## Vcf1 VCP nuclear cofactor family member 1 in Mus musculus

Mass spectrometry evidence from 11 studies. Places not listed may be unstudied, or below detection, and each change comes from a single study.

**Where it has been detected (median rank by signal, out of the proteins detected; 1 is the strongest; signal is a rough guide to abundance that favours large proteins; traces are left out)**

induced regulatory T cells — rank 1600 of 3800 (1 study)
microglia — rank 3100 of 7000 (1 study)
blood myeloid cells — rank 3200 of 6000 (1 study)
embryonic fibroblasts — rank 4400 of 9000 (1 study)
B cells — rank 3700 of 6000 (1 study)
hematopoietic progenitor cells — rank 4100 of 6600 (1 study)
cytotoxic T cells — rank 4400 of 6600 (1 study)
blood progenitor cells — rank 5100 of 8300 (1 study)

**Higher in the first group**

cerulein-induced acute pancreatitis vs sham — pancreas of mice — 1.5x (n=6)

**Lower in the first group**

120 h vs 0 h — mouse embryonic stem cell-derived gastruloids — 2.2x (n=3)

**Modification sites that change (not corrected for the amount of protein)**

S62 and/or S64 phosphorylation (A2A6P4): chronic insulin vs untreated, both insulin-stimulated — mouse 3T3-L1 adipocytes differentiated in culture — 2.3x higher (n=4)